== Danio rerio aldh2.2 aldehyde dehydrogenase (NAD(+)) [F1QZU7] ==

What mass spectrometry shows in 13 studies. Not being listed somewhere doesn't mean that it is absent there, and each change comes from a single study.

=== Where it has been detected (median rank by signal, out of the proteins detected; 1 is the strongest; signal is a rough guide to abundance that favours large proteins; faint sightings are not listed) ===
- liver | rank 25 of 700 (1 study)
- atrium | rank 79 of 5300 (1 study)
- testis | rank 47 of 1100 (1 study)
- ventricle | rank 100 of 5000 (1 study)
- heart atrium | rank 76 of 830 (1 study)
- heart ventricle | rank 87 of 440 (1 study)
- larval trunk | rank 430 of 5700 (1 study)
- endothelial cells | rank 250 of 2000 (1 study)
- larva | rank 390 of 3700 (2 studies, 360 to 410)
- eye | rank 380 of 2700 (1 study)
- embryo | rank 330 of 1500 (1 study)
- PAC2 cells | rank 690 of 6400 (1 study)
- heart | rank 300 of 1200 (1 study)

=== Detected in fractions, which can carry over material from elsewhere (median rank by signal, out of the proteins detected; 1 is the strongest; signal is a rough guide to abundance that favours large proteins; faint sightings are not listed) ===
- skeletal muscle, mitochondria | rank 160 of 1100 (1 study)